Title: Proteins captured by the lncRNA HIF1α-AS1 versus a control RNA from human umbilical vein endothelial cell nuclear extracts

HIF1α-AS1 is a long non-coding RNA transcribed from the opposite strand of the HIF1A gene, across its promoter. Its proposed role is to repress target genes by forming DNA:DNA:RNA triplexes. To find proteins it binds, 3'-biotinylated, folded HIF1α-AS1 RNA or a biotinylated control RNA transcribed from plasmid vector sequence was incubated with nuclear extracts of pooled primary human umbilical vein endothelial cells. The mixture was then UV-crosslinked, captured on streptavidin beads, and the bound proteins were identified by label-free mass spectrometry.

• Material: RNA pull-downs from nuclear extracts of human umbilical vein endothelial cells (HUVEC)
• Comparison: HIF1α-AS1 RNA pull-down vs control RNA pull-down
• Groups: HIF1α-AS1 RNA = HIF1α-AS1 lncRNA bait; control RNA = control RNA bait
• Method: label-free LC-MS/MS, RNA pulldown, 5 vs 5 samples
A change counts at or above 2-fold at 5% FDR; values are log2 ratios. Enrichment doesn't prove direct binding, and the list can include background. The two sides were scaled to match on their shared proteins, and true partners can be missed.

Of 1160 proteins tested, 1 was enriched.

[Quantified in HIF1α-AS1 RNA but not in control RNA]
Gene name,Replicates detected
MPHOSPH8,4/5

M-phase phosphoprotein 8 (MPP8) is enriched on HIF1α-AS1, and it was not detected with the control RNA. MPP8 is a chromodomain protein that reads H3K9 trimethylation and belongs to the HUSH silencing complex, which recruits the methyltransferase SETDB1. Binding was tested with synthetic RNA in a nuclear extract, so it shows the protein can associate with the RNA rather than proving the interaction inside cells.